## Saccharomyces cerevisiae PTC2 (Protein phosphatase 2C homolog 2)

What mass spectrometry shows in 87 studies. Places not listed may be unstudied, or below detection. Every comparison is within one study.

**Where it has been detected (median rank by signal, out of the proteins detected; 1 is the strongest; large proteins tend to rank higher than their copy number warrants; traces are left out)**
- cultured cells | no. 790 of 3000 (81 studies, middle half 640 to 990)
- colonies | no. 750 of 2500 (1 study)
- meiotic cells | no. 970 of 2600 (1 study)

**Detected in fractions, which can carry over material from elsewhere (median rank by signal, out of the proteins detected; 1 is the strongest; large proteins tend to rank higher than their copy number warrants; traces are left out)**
- cultured cells, soluble fraction | no. 480 of 2700 (2 studies, 460 to 510)
- cultured cells, cytosol | no. 560 of 2600 (1 study)

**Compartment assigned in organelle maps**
- cytosol | yeast cells

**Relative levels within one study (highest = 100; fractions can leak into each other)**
- fractions of cultured cells: whole 100, carbonate-washed membranes 29, crude membranes 24, ER membranes, Rtn1 immunoisolation 15
- fractions of cultured cells: 50 kDa filter retentate 100, 100 kDa filter retentate 56, 30 kDa filter retentate 15
- fractions of cultured cells: cytosol 100, 3,000 g pellet 27, 1,000 g pellet 22, 6,000 g pellet 21, down to 78,000 g pellet 4

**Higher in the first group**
- nitrogen limitation (C/N 50) vs carbon limitation [Saccharomyces cerevisiae chemostat cultures at dilution rate 0.2 per hour]: 1.7x (n=2)
- Hsf1 depletion with Msn2/Msn4 deletion vs wild type, at 37 °C for 60 min [Saccharomyces cerevisiae cells]: 1.7x (n=3)
- desiccated and rehydrated soluble fraction vs total lysate [clarified lysate of Saccharomyces cerevisiae BY4742 cells from log-phase culture]: 1.7x (n=3)

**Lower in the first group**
- tunicamycin (4 h) vs untreated [wild-type Saccharomyces cerevisiae cells grown in SCD medium]: 1.6x (n=4)
- 8 mM DTT (2 h) vs untreated [whole-cell homogenate of Saccharomyces cerevisiae (strain SSY122) cells grown in SCD medium]: 1.6x (n=3)

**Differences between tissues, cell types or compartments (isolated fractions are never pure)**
- Elo3-isolated ER membranes vs whole cell lysate [Saccharomyces cerevisiae cells expressing Elo3 bait grown in SCD complete medium]: 2.7x lower (n=3)
- Rtn1-isolated ER membranes vs whole cell lysate [Saccharomyces cerevisiae cells expressing Rtn1 bait grown in SCD complete medium]: 2.2x lower (n=3)

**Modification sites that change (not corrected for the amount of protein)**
- S264 phosphorylation (P39966): nitrogen starvation vs exponential growth, wild type [Saccharomyces cerevisiae wild-type cells grown in synthetic dextrose complete medium]: 2.3x lower (n=6)
- T376 phosphorylation (P39966): starvation vs exponential growth [Saccharomyces cerevisiae BY4741 cells]: 3.1x lower (n=2)
- T380 phosphorylation (P39966): starvation vs exponential growth [Saccharomyces cerevisiae BY4741 cells]: 4.1x lower (n=2)